## H671_3g9643 (Nuclear RNA export factor 1), Cricetulus griseus [G3II27]

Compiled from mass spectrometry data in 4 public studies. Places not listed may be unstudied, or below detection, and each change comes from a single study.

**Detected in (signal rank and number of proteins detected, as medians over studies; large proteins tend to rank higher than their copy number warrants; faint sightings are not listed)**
* CHO-K1GS cells	#810 of 4700 (1 study)
* V79 cells	#960 of 2200 (1 study)
* CHO-K1 cells	#1500 of 4400 (3 studies, 1100 to 1500)